== Nitrososphaera viennensis NVIE_014250 – Uncharacterized protein ==

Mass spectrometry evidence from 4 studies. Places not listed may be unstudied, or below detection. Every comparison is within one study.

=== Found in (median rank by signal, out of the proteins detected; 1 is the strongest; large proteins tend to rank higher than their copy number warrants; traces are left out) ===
cultured cells [rank 6 of 1100 (2 studies, 3 to 10)]

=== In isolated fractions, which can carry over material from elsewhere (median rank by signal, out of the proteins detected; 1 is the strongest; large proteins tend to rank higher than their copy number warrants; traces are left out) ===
cultured cells, acid-extracted chromatin proteins [rank 2 of 97 (1 study)]
cultured cells, membranes [rank 140 of 530 (1 study)]

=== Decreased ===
Nitrososphaera viennensis strain EN76 cultures; 0.1 mM vs 2 mM inorganic carbon, with catalase: 1.5× (n=9)
Nitrososphaera viennensis strain EN76 cultures; 0 mM vs 0.25 mM inorganic carbon, with pyruvate: 2.4× (n=5)